**PA3213 (Mce/MlaD domain-containing protein), Pseudomonas aeruginosa**

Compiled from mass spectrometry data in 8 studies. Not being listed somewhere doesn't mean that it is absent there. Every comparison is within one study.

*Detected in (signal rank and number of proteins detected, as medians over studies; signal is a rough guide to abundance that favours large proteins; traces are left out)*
* cultured cells (Pseudomonas aeruginosa with Pseudomonas phage WCHPA-P1) — rank 970 of 3400 (1 study)
* cultured cells — rank 1500 of 3300 (7 studies, 350 to 2600)
* cultured cells (Pseudomonas aeruginosa with Pseudomonas phage phiKZ) — rank 1700 of 3300 (1 study)

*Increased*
* Pseudomonas aeruginosa clinical isolate LESB58 grown in cation-adjusted Mueller-Hinton broth | carbenicillin (4 h) vs untreated 4 h control | 2.6-fold (n=4)